## TG 14:0_16:0_18:0

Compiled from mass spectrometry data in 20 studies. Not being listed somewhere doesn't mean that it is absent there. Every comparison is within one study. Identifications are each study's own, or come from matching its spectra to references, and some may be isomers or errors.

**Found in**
liver (Mus musculus)  4 studies
blood plasma (Homo sapiens)  2 studies
brain (Mus musculus)  2 studies
basal ganglia (Mus musculus)  2 studies
cerebellum (Mus musculus)  2 studies
cerebral cortex (Mus musculus)  2 studies
hippocampus (Mus musculus)  2 studies
hypothalamus (Mus musculus)  2 studies
medulla (Mus musculus)  2 studies
midbrain (Mus musculus)  2 studies
olfactory bulb (Mus musculus)  2 studies
pons (Mus musculus)  2 studies
thalamus (Mus musculus)  2 studies
HEK293 cells (Homo sapiens)  1 study
dedifferentiated liposarcoma cells (Homo sapiens)  1 study
HCT116 spheroids (Homo sapiens)  1 study
HT-29 spheroids (Homo sapiens)  1 study
U2OS cells (Homo sapiens)  1 study
MIA PaCa-2 cells (Homo sapiens)  1 study
PANC-1 cells (Homo sapiens)  1 study
C2C12 cells (Mus musculus)  1 study
brown adipose tissue (Mus musculus)  1 study
ear skin (Mus musculus)  1 study
eye (Mus musculus)  1 study
kidney (Mus musculus)  1 study
skeletal muscle (Mus musculus)  1 study
small intestine (Mus musculus)  1 study
testis (Mus musculus)  1 study
white adipose tissue (Mus musculus)  1 study
blood serum (Mus musculus)  1 study
blood plasma (Mus musculus)  1 study
inguinal adipose tissue (Mus musculus)  1 study
perigonadal adipose tissue (Mus musculus)  1 study
liver tumor (Mus musculus)  1 study
CD8+ T cells (Mus musculus)  1 study
mPDAC1 cells (Mus musculus)  1 study
pancreatic cancer cells (Mus musculus)  1 study
perigonadal white adipose tissue (Mus musculus)  1 study

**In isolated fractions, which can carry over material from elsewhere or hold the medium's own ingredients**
skeletal muscle, mitochondria (Mus musculus)  1 study

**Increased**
blood plasma of B16F10 melanoma-bearing C57BL/6 mice | low vs high oleic acid diet, both with vehicle | 3.3x (n=6)
human U2OS osteosarcoma cells expressing Dmr-PERK | dimerizer (24 h) vs untreated | 1.8x (n=3)

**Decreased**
adipose tissue of wild-caught male Mozambique tilapia from Loskop Dam | pansteatitis vs healthy, in males | 15x (n=9)
blood plasma of B16F10 melanoma-bearing C57BL/6 mice | SCD inhibitor CAY10566 vs vehicle, both on low oleic acid diet | 1.6x (n=6)
KrasG12D; Trp53-null mouse pancreatic ductal adenocarcinoma cells (mPDAC1) cultured in RPMI-1640 | lipid-depleted vs lipid-replete serum, in RPMI | 1.8x (n=3)

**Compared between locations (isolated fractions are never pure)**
brain regions of 92-week-old wild-type C57BL/6N mice | cerebellum vs cerebral cortex | 1.8x lower (n=16)